Title: Escherichia coli LY177 in M9 glucose with L-arginine versus glucose alone

The E. coli K-12 strain LY177 was grown exponentially in M9 glucose minimal medium with or without added L-arginine. Arginine binds the ArgR repressor, which then shuts down the arginine biosynthesis genes and some arginine transport genes.

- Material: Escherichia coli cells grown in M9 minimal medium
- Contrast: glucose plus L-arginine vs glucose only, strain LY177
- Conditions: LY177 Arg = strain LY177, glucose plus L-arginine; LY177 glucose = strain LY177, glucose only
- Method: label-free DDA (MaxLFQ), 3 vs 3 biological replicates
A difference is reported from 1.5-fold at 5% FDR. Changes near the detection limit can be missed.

Of 1471 proteins tested, none was higher and 8 lower in “LY177 Arg” than in “LY177 glucose”.

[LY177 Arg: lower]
Acetylglutamate kinase (argB) [P0A6C8]: 28×, 3/3 agree, q=3e-05; ABC transporter arginine-binding protein 1 (artJ) [P30860]: 13×, 3/3 agree, q=3e-06; Acetylornithine/succinyldiaminopimelate aminotransferase (argD) [P18335]: 6.1×, 3/3 agree, q=0.002; Argininosuccinate synthase (argG) [P0A6E4]: 4.9×, 3/3 agree, q=0.006; Acetylornithine deacetylase (argE) [P23908]: 4.2×, 3/3 agree, q=0.0002; 5-hydroxyisourate hydrolase (hiuH) [P76341]: 2.9×, 3/3 agree, q=0.01; Histidine-binding periplasmic protein (hisJ) [P0AEU0]: 2.7×, 3/3 agree, q=0.001; Cation efflux system protein CusB (cusB) [P77239]: 2.5×, 3/3 agree, q=0.02.

The arginine biosynthesis enzymes ArgB, ArgD, ArgG and ArgE and the arginine-binding protein ArtJ are lower with arginine, the classic ArgR repression response. HiuH, HisJ and CusB are also lower, and no protein passed the test as higher.